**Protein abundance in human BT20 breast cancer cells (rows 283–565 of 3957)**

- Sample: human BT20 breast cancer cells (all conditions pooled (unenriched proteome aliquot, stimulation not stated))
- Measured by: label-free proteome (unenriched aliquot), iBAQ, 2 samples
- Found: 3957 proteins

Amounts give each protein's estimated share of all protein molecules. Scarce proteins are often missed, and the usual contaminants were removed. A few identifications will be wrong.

- TMBIM6 Bax inhibitor 1 [770 ppm]
- RPS3A Small ribosomal subunit protein eS1 [760 ppm]
- ACTR2 Actin-related protein 2 [760 ppm]
- UFM1 Ubiquitin-fold modifier 1 [760 ppm]
- DAD1 Dolichyl-diphosphooligosaccharide--protein glycosyltransferase subunit DAD1 [760 ppm]
- PABPC1/PABPC3 Polyadenylate-binding protein 1 [760 ppm]
- RPL8 Large ribosomal subunit protein uL2 [750 ppm]
- RAB2A Ras-related protein Rab-2A [750 ppm]
- ANXA4 Annexin A4 [750 ppm]
- HADHA Trifunctional enzyme subunit alpha, mitochondrial [750 ppm]
- RPL18 Large ribosomal subunit protein eL18 [750 ppm]
- RPN2 Dolichyl-diphosphooligosaccharide--protein glycosyltransferase subunit 2 [740 ppm]
- PLIN3 Perilipin-3 [740 ppm]
- PCBP2 Poly(rC)-binding protein 2 [740 ppm]
- TXNDC17 Thioredoxin domain-containing protein 17 [740 ppm]
- PA2G4 Proliferation-associated protein 2G4 [730 ppm]
- EEF1B2 Elongation factor 1-beta [730 ppm]
- UQCRC2 Cytochrome b-c1 complex subunit 2, mitochondrial [720 ppm]
- USP5 Ubiquitin carboxyl-terminal hydrolase 5 [720 ppm]
- G3BP1 Ras GTPase-activating protein-binding protein 1 [720 ppm]
- CSE1L Exportin-2 [720 ppm]
- HNRNPC Heterogeneous nuclear ribonucleoproteins C1/C2 [720 ppm]
- RAB5C Ras-related protein Rab-5C [720 ppm]
- C1QBP Complement component 1 Q subcomponent-binding protein, mitochondrial [710 ppm]
- RUVBL1 RuvB-like 1 [700 ppm]
- TUBA4A Tubulin alpha-4A chain [700 ppm]
- GNB1 Guanine nucleotide-binding protein G(I)/G(S)/G(T) subunit beta-1 [700 ppm]
- CHCHD2/CHCHD2P9 Coiled-coil-helix-coiled-coil-helix domain-containing protein 2 [700 ppm]
- HNRNPA3 Heterogeneous nuclear ribonucleoprotein A3 [690 ppm]
- PGLS 6-phosphogluconolactonase [690 ppm]
- ATP5MG ATP synthase F(0) complex subunit g, mitochondrial [680 ppm]
- KPNB1 Importin subunit beta-1 [680 ppm]
- CAPN1 Calpain-1 catalytic subunit [680 ppm]
- H1-3 Histone H1.3 [680 ppm]
- CALU Calumenin [670 ppm]
- DDOST Dolichyl-diphosphooligosaccharide--protein glycosyltransferase 48 kDa subunit [670 ppm]
- HSPH1 Heat shock protein 105 kDa [670 ppm]
- H1-5 Histone H1.5 [670 ppm]
- HDGF Hepatoma-derived growth factor [670 ppm]
- RAB10 Ras-related protein Rab-10 [660 ppm]
- PDIA4 Protein disulfide-isomerase A4 [660 ppm]
- PAICS Bifunctional phosphoribosylaminoimidazole carboxylase/phosphoribosylaminoimidazole succinocarboxamide synthetase [660 ppm]
- PCBD1 Pterin-4-alpha-carbinolamine dehydratase [650 ppm]
- WDR1 WD repeat-containing protein 1 [650 ppm]
- UBE2I SUMO-conjugating enzyme UBC9 [650 ppm]
- HIBADH 3-hydroxyisobutyrate dehydrogenase, mitochondrial [640 ppm]
- CYB5R1 NADH-cytochrome b5 reductase 1 [640 ppm]
- FKBP3 Peptidyl-prolyl cis-trans isomerase FKBP3 [640 ppm]
- ALDH1A3 Retinaldehyde dehydrogenase 3 [640 ppm]
- SFXN1 Sideroflexin-1 [630 ppm]
- RUVBL2 RuvB-like 2 [630 ppm]
- DYNLRB1 Dynein light chain roadblock-type 1 [630 ppm]
- RPL34 Large ribosomal subunit protein eL34 [630 ppm]
- PSMB3 Proteasome subunit beta type-3 [630 ppm]
- RPL17 Large ribosomal subunit protein uL22 [620 ppm]
- CCNB1 G2/mitotic-specific cyclin-B1 [620 ppm]
- NONO Non-POU domain-containing octamer-binding protein [620 ppm]
- CPNE1 Copine-1 [620 ppm]
- RPL23 Large ribosomal subunit protein uL14 [620 ppm]
- SFPQ Splicing factor, proline- and glutamine-rich [620 ppm]
- PSPH Phosphoserine phosphatase [610 ppm]
- MAPRE1 Microtubule-associated protein RP/EB family member 1 [610 ppm]
- CCT5 T-complex protein 1 subunit epsilon [610 ppm]
- SYNCRIP Heterogeneous nuclear ribonucleoprotein Q [610 ppm]
- PNP Purine nucleoside phosphorylase [610 ppm]
- TCP1 T-complex protein 1 subunit alpha [610 ppm]
- RTCB RNA-splicing ligase RtcB homolog [600 ppm]
- CYB5R3 NADH-cytochrome b5 reductase 3 [600 ppm]
- CAP1 Adenylyl cyclase-associated protein 1 [600 ppm]
- PSMD11 26S proteasome non-ATPase regulatory subunit 11 [590 ppm]
- LAMP2 Lysosome-associated membrane glycoprotein 2 [590 ppm]
- GLO1 Lactoylglutathione lyase [590 ppm]
- ACTN1 Alpha-actinin-1 [590 ppm]
- FKBP4 Peptidyl-prolyl cis-trans isomerase FKBP4 [590 ppm]
- RAB6A Ras-related protein Rab-6A [590 ppm]
- FASN Fatty acid synthase [580 ppm]
- RPS2 Small ribosomal subunit protein uS5 [580 ppm]
- UBE2D3 Ubiquitin-conjugating enzyme E2 D3 [580 ppm]
- CT45A2/CT45A9/CT45A8/… Cancer/testis antigen family 45 member A2 [580 ppm]
- PFDN4 Prefoldin subunit 4 [580 ppm]
- S100P Protein S100-P [570 ppm]
- SNRPB/SNRPN Small nuclear ribonucleoprotein-associated proteins B and B' [570 ppm]
- NAXE NAD(P)H-hydrate epimerase [570 ppm]
- TFRC Transferrin receptor protein 1 [570 ppm]
- PSMD5 26S proteasome non-ATPase regulatory subunit 5 [570 ppm]
- TPD52 Tumor protein D52 [570 ppm]
- PDXK Pyridoxal kinase [570 ppm]
- ISYNA1 Inositol-3-phosphate synthase 1 [560 ppm]
- STIP1 Stress-induced-phosphoprotein 1 [560 ppm]
- TARS1 Threonine--tRNA ligase 1, cytoplasmic [560 ppm]
- ACTR3 Actin-related protein 3 [560 ppm]
- CD44 CD44 antigen [560 ppm]
- GFUS GDP-L-fucose synthase [550 ppm]
- BID BH3-interacting domain death agonist [550 ppm]
- AP2S1 AP-2 complex subunit sigma [550 ppm]
- UBE2V2 Ubiquitin-conjugating enzyme E2 variant 2 [550 ppm]
- DARS1 Aspartate--tRNA ligase, cytoplasmic [550 ppm]
- SAR1A Small COPII coat GTPase SAR1A [550 ppm]
- RPS11 Small ribosomal subunit protein uS17 [550 ppm]
- CCT7 T-complex protein 1 subunit eta [540 ppm]
- PAFAH1B3 Platelet-activating factor acetylhydrolase IB subunit alpha1 [540 ppm]
- YWHAQ 14-3-3 protein theta [540 ppm]
- EIF2S3/EIF2S3B Eukaryotic translation initiation factor 2 subunit 3 [540 ppm]
- SEPTIN2 Septin-2 [540 ppm]
- TMEM33 Transmembrane protein 33 [540 ppm]
- TECR Very-long-chain enoyl-CoA reductase [530 ppm]
- RAB14 Ras-related protein Rab-14 [530 ppm]
- SHMT2 Serine hydroxymethyltransferase, mitochondrial [530 ppm]
- PEA15 Astrocytic phosphoprotein PEA-15 [530 ppm]
- EEF1E1 Eukaryotic translation elongation factor 1 epsilon-1 [530 ppm]
- SRSF7 Serine/arginine-rich splicing factor 7 [530 ppm]
- EIF4H Eukaryotic translation initiation factor 4H [530 ppm]
- RBM3 RNA-binding protein 3 [520 ppm]
- ATP5PO ATP synthase peripheral stalk subunit OSCP, mitochondrial [520 ppm]
- COX7A2 Cytochrome c oxidase subunit 7A2, mitochondrial [520 ppm]
- ATP1B3 Sodium/potassium-transporting ATPase subunit beta-3 [520 ppm]
- TBCA Tubulin-specific chaperone A [510 ppm]
- ECH1 Delta(3,5)-Delta(2,4)-dienoyl-CoA isomerase, mitochondrial [510 ppm]
- CAT Catalase [510 ppm]
- GCLM Glutamate--cysteine ligase regulatory subunit [510 ppm]
- ARF4 ADP-ribosylation factor 4 [510 ppm]
- SFN 14-3-3 protein sigma [510 ppm]
- VAPB Vesicle-associated membrane protein-associated protein B/C [510 ppm]
- CACYBP Calcyclin-binding protein [510 ppm]
- PSME3 Proteasome activator complex subunit 3 [510 ppm]
- COPZ1 Coatomer subunit zeta-1 [510 ppm]
- SSB Lupus La protein [510 ppm]
- ARPC2 Actin-related protein 2/3 complex subunit 2 [500 ppm]
- SRI Sorcin [490 ppm]
- ACAT1 Acetyl-CoA acetyltransferase, mitochondrial [490 ppm]
- DDX17 Probable ATP-dependent RNA helicase DDX17 [490 ppm]
- ATP1A1 Sodium/potassium-transporting ATPase subunit alpha-1 [490 ppm]
- XRCC5 X-ray repair cross-complementing protein 5 [480 ppm]
- RAB11B Ras-related protein Rab-11B [480 ppm]
- SLC25A24 Mitochondrial adenyl nucleotide antiporter SLC25A24 [480 ppm]
- PSMA2 Proteasome subunit alpha type-2 [480 ppm]
- BOLA2 BolA-like protein 2 [480 ppm]
- RBBP7 Histone-binding protein RBBP7 [480 ppm]
- ATG3 Ubiquitin-like-conjugating enzyme ATG3 [480 ppm]
- CYB5B Cytochrome b5 type B [480 ppm]
- RPL38 Large ribosomal subunit protein eL38 [480 ppm, detected in 1 of 2]
- GSTP1 Glutathione S-transferase P [470 ppm]
- LRPPRC Leucine-rich PPR motif-containing protein, mitochondrial [470 ppm]
- SSR1 Translocon-associated protein subunit alpha [470 ppm]
- UQCRB Cytochrome b-c1 complex subunit 7 [470 ppm]
- CNDP2 Cytosolic non-specific dipeptidase [470 ppm]
- PSMB6 Proteasome subunit beta type-6 [470 ppm]
- LRRC59 Leucine-rich repeat-containing protein 59 [470 ppm]
- HINT1 Adenosine 5'-monophosphoramidase HINT1 [470 ppm]
- PLEC Plectin [470 ppm]
- U2AF2 Splicing factor U2AF 65 kDa subunit [470 ppm]
- SRSF1 Serine/arginine-rich splicing factor 1 [470 ppm]
- UGDH UDP-glucose 6-dehydrogenase [470 ppm]
- AARS1 Alanine--tRNA ligase, cytoplasmic [460 ppm]
- GRHPR Glyoxylate reductase/hydroxypyruvate reductase [460 ppm]
- ADI1 Acireductone dioxygenase [450 ppm]
- CDK1 Cyclin-dependent kinase 1 [450 ppm]
- PRPS2 Ribose-phosphate pyrophosphokinase 2 [450 ppm]
- SLC25A3 Solute carrier family 25 member 3 [450 ppm]
- PPP2R1A Serine/threonine-protein phosphatase 2A 65 kDa regulatory subunit A alpha isoform [450 ppm]
- YWHAG 14-3-3 protein gamma [450 ppm]
- RPS17 Small ribosomal subunit protein eS17 [450 ppm]
- LAP3 Cytosol aminopeptidase [450 ppm]
- VCL Vinculin [450 ppm]
- ERP44 Endoplasmic reticulum resident protein 44 [450 ppm]
- ATP5F1C ATP synthase F(1) complex subunit gamma, mitochondrial [450 ppm]
- ATIC Bifunctional purine biosynthesis protein ATIC [450 ppm]
- FLNB Filamin-B [440 ppm]
- SELENBP1 Methanethiol oxidase [440 ppm]
- GNAI3 Guanine nucleotide-binding protein G(i) subunit alpha-3 [440 ppm]
- PPP1CA Serine/threonine-protein phosphatase PP1-alpha catalytic subunit [440 ppm]
- MTHFD1 C-1-tetrahydrofolate synthase, cytoplasmic [440 ppm]
- ARHGDIA Rho GDP-dissociation inhibitor 1 [440 ppm]
- PDHB Pyruvate dehydrogenase E1 component subunit beta, mitochondrial [430 ppm]
- HNRNPL Heterogeneous nuclear ribonucleoprotein L [430 ppm]
- TARDBP TAR DNA-binding protein 43 [430 ppm]
- HACD3 Very-long-chain (3R)-3-hydroxyacyl-CoA dehydratase 3 [430 ppm]
- AP1B1 AP-1 complex subunit beta-1 [430 ppm]
- PFDN6 Prefoldin subunit 6 [430 ppm]
- RARS1 Arginine--tRNA ligase, cytoplasmic [420 ppm]
- FKBP2 Peptidyl-prolyl cis-trans isomerase FKBP2 [420 ppm]
- STRAP Serine-threonine kinase receptor-associated protein [420 ppm]
- HMGB2 High mobility group protein B2 [420 ppm]
- MYDGF Myeloid-derived growth factor [420 ppm]
- SND1 Staphylococcal nuclease domain-containing protein 1 [420 ppm]
- LAMTOR5 Ragulator complex protein LAMTOR5 [420 ppm]
- UQCRC1 Cytochrome b-c1 complex subunit 1, mitochondrial [420 ppm]
- SEPTIN7 Septin-7 [420 ppm]
- ATL3 Atlastin-3 [410 ppm]
- MGST1 Microsomal glutathione S-transferase 1 [410 ppm]
- RAP1B/RAP1BL Ras-related protein Rap-1b [410 ppm]
- ATP6V1A V-type proton ATPase catalytic subunit A [410 ppm]
- WARS1 Tryptophan--tRNA ligase, cytoplasmic [410 ppm]
- ME1 NADP-dependent malic enzyme [410 ppm]
- ARPC3 Actin-related protein 2/3 complex subunit 3 [410 ppm]
- IST1 IST1 homolog [410 ppm]
- SLC25A1 Tricarboxylate transport protein, mitochondrial [400 ppm]
- SQOR Sulfide:quinone oxidoreductase, mitochondrial [400 ppm]
- ERH Enhancer of rudimentary homolog [400 ppm]
- CNN2 Calponin-2 [400 ppm]
- RALY RNA-binding protein Raly [400 ppm]
- MSN Moesin [400 ppm]
- PSMD13 26S proteasome non-ATPase regulatory subunit 13 [400 ppm]
- OTUB1 Ubiquitin thioesterase OTUB1 [400 ppm]
- AKR1C3 Aldo-keto reductase family 1 member C3 [390 ppm]
- PFDN2 Prefoldin subunit 2 [390 ppm]
- DTYMK Thymidylate kinase [390 ppm]
- MAP1LC3B/MAP1LC3B2/MAP1LC3A Microtubule-associated protein 1 light chain 3 beta [390 ppm]
- CAPZB F-actin-capping protein subunit beta [390 ppm]
- RPL32 Large ribosomal subunit protein eL32 [390 ppm]
- UGT1A6 UDP-glucuronosyltransferase 1A6 [390 ppm]
- VPS29 Vacuolar protein sorting-associated protein 29 [390 ppm]
- NARS1 Asparagine--tRNA ligase, cytoplasmic [390 ppm]
- TMCO1 Calcium load-activated calcium channel [390 ppm]
- COX5A Cytochrome c oxidase subunit 5A, mitochondrial [390 ppm]
- ACADM Medium-chain specific acyl-CoA dehydrogenase, mitochondrial [380 ppm]
- TSN Translin [380 ppm]
- RAD23B UV excision repair protein RAD23 homolog B [380 ppm]
- EIF3F Eukaryotic translation initiation factor 3 subunit F [380 ppm]
- CD9 CD9 antigen [380 ppm]
- PDCD10 Programmed cell death protein 10 [380 ppm]
- LAMP1 Lysosome-associated membrane glycoprotein 1 [380 ppm]
- REEP5 Receptor expression-enhancing protein 5 [380 ppm]
- NAPRT Nicotinate phosphoribosyltransferase [380 ppm]
- PDCD5 Programmed cell death protein 5 [380 ppm]
- TPM4 Tropomyosin alpha-4 chain [380 ppm]
- RPS5 Small ribosomal subunit protein uS7 [380 ppm]
- COPE Coatomer subunit epsilon [370 ppm]
- AHSA1 Activator of 90 kDa heat shock protein ATPase homolog 1 [370 ppm]
- ACP1 Low molecular weight phosphotyrosine protein phosphatase [370 ppm]
- NPEPPS Puromycin-sensitive aminopeptidase [370 ppm]
- OXCT1 Succinyl-CoA:3-ketoacid coenzyme A transferase 1, mitochondrial [370 ppm]
- LGALS1 Galectin-1 [370 ppm]
- S100A6 Protein S100-A6 [360 ppm]
- HNRNPM Heterogeneous nuclear ribonucleoprotein M [360 ppm]
- ARL1 ADP-ribosylation factor-like protein 1 [360 ppm]
- TMED9 Transmembrane emp24 domain-containing protein 9 [360 ppm]
- CAPN2 Calpain-2 catalytic subunit [360 ppm]
- AK2 Adenylate kinase 2, mitochondrial [360 ppm]
- SBDS Ribosome maturation protein SBDS [360 ppm]
- PEPD Xaa-Pro dipeptidase [360 ppm]
- LMNB1 Lamin-B1 [360 ppm]
- CAND1 Cullin-associated NEDD8-dissociated protein 1 [360 ppm]
- SNRPG/SNRPGP15 Small nuclear ribonucleoprotein G [360 ppm]
- RPL28 Large ribosomal subunit protein eL28 [360 ppm]
- PSMB8 Proteasome subunit beta type-8 [360 ppm]
- NUDT5 ADP-sugar pyrophosphatase [360 ppm]
- IARS1 Isoleucine--tRNA ligase, cytoplasmic [360 ppm]
- NAGK N-acetyl-D-glucosamine kinase [360 ppm]
- EIF4G1 Eukaryotic translation initiation factor 4 gamma 1 [350 ppm]
- QARS1 Glutamine--tRNA ligase [350 ppm]
- SCP2 Sterol carrier protein 2 [350 ppm]
- CDC42 Cell division control protein 42 homolog [350 ppm]
- ERMP1 Endoplasmic reticulum metallopeptidase 1 [350 ppm]
- EHD1 EH domain-containing protein 1 [350 ppm]
- ECHS1 Enoyl-CoA hydratase, mitochondrial [350 ppm]
- HSPA4 Heat shock 70 kDa protein 4 [350 ppm]
- PSMB5 Proteasome subunit beta type-5 [350 ppm]
- GSTO1 Glutathione S-transferase omega-1 [350 ppm]
- RAC1 Ras-related C3 botulinum toxin substrate 1 [350 ppm]
- AKR7A2 Aflatoxin B1 aldehyde reductase member 2 [350 ppm]
- ATP5PF ATP synthase peripheral stalk subunit F6, mitochondrial [350 ppm]
- SRP9 Signal recognition particle 9 kDa protein [350 ppm]
- EDF1 Endothelial differentiation-related factor 1 [350 ppm]
- HMGB3 High mobility group protein B3 [350 ppm]
- OAT Ornithine aminotransferase, mitochondrial [350 ppm]
- MARS1 Methionine--tRNA ligase, cytoplasmic [350 ppm]
- FUS RNA-binding protein FUS [350 ppm]
- VASP Vasodilator-stimulated phosphoprotein [340 ppm]
- VARS1 Valine--tRNA ligase [340 ppm]
- RPS29 Small ribosomal subunit protein uS14 [340 ppm]
- SERPINB1 Leukocyte elastase inhibitor [340 ppm]
- RALA Ras-related protein Ral-A [340 ppm]
- ILF2 Interleukin enhancer-binding factor 2 [340 ppm]
- HSBP1 Heat shock factor-binding protein 1 [340 ppm]
- LSM6 U6 snRNA-associated Sm-like protein LSm6 [340 ppm]
- SNRPF Small nuclear ribonucleoprotein F [340 ppm]
- APEX1 DNA repair nuclease/redox regulator APEX1 [330 ppm]
- CTNNA1 Catenin alpha-1 [330 ppm]
- PABPN1/BCL2L2 Polyadenylate-binding protein 2 [330 ppm]
- PSMD8 26S proteasome non-ATPase regulatory subunit 8 [330 ppm]
- RTRAF RNA transcription, translation and transport factor protein [330 ppm]
- ATP5F1D ATP synthase F(1) complex subunit delta, mitochondrial [330 ppm]